Saccharomyces cerevisiae COY1, Protein CASP [P34237]

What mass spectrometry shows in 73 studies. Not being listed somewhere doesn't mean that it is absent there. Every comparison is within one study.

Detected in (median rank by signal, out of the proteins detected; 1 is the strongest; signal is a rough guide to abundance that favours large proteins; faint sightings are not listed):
- cultured cells [rank 1400 of 3300 (64 studies, middle half 990 to 1600)]
- colonies [rank 1300 of 2500 (1 study)]

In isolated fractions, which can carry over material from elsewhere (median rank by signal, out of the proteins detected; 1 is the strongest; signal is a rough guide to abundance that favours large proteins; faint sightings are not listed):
- cultured cells, carbonate-washed membranes [rank 29 of 2900 (1 study)]
- cultured cells, ER membranes, Elo3 immunoisolation [rank 25 of 2100 (1 study)]
- cultured cells, crude membranes [rank 140 of 3500 (1 study)]
- cultured cells, ER membranes, Rtn1 immunoisolation [rank 200 of 1600 (1 study)]
- cultured cells, 24,000 g pellet [rank 590 of 3400 (1 study)]
- cultured cells, vacuolar membrane [rank 520 of 2600 (1 study)]
- cultured cells, 12,000 g pellet [rank 790 of 3600 (1 study)]
- cultured cells, insoluble fraction [rank 790 of 3200 (2 studies, 690 to 890)]
- cultured cells, 78,000 g pellet [rank 760 of 2800 (1 study)]

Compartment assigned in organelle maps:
- Golgi apparatus [yeast cells]
- golgi apparatus [yeast cells]

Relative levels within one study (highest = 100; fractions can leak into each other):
- fractions of cultured cells: carbonate-washed membranes 100, ER membranes, Rtn1 immunoisolation 76, crude membranes 43, whole 16
- fractions of cultured cells: 100 kDa filter retentate 100, 50 kDa filter retentate 45, 30 kDa filter retentate 29
- fractions of cultured cells: 24,000 g pellet 100, 12,000 g pellet 90, 78,000 g pellet 55, 1,000 g pellet 41, down to cytosol 1

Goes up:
- Saccharomyces cerevisiae P1 strain colonies grown 4 days on GMA medium | whi2 deletion vs wild type | 1.5-fold (n=3)
- Saccharomyces cerevisiae P1 strain colonies grown 4 days on GMA medium | psr1 psr2 double deletion vs wild type | 1.6-fold (n=3)
- wild-type Saccharomyces cerevisiae cells grown in SCD medium | tunicamycin (4 h) vs untreated | 1.5-fold (n=4)

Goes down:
- clarified lysate of Saccharomyces cerevisiae BY4742 cells from log-phase culture | desiccated and rehydrated soluble fraction vs total lysate | 1.9-fold (n=3)

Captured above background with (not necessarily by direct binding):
- anti-V5 pull-downs of V5-Pdr3 from W303 yeast cells vs anti-V5 pull-downs from W303 yeast cells (no V5 tag control) | V5-Pdr3 pull-down vs untagged control, both under import stress | 6-fold (n=2)

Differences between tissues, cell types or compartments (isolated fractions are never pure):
- Saccharomyces cerevisiae cells expressing Elo3 bait grown in SCD complete medium | Elo3-isolated ER membranes vs whole cell lysate | 12-fold higher (n=3)
- Saccharomyces cerevisiae cells expressing Rtn1 bait grown in SCD complete medium | Rtn1-isolated ER membranes vs whole cell lysate | 14-fold higher (n=3)

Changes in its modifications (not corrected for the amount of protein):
- S364 phosphorylation (P34237): Saccharomyces cerevisiae cells grown in SD medium | 8 days of starvation vs exponential growth, both untreated | 2.8-fold higher (n=3)
- S364 phosphorylation (P34237): Saccharomyces cerevisiae cells grown in SD medium | heat shock vs exponential growth, both untreated | 2.8-fold higher (n=3)
- S450 and/or S453 phosphorylation (P34237): Saccharomyces cerevisiae BY4741 cells | starvation vs exponential growth | 3-fold lower (n=2)
- S566 phosphorylation (P34237): Saccharomyces cerevisiae wild-type cells grown in synthetic dextrose complete medium | nitrogen starvation vs exponential growth, wild type | 7-fold higher (n=6)
- T556 phosphorylation (P34237): Saccharomyces cerevisiae BY4741 cells | starvation vs exponential growth | 13-fold higher (n=2)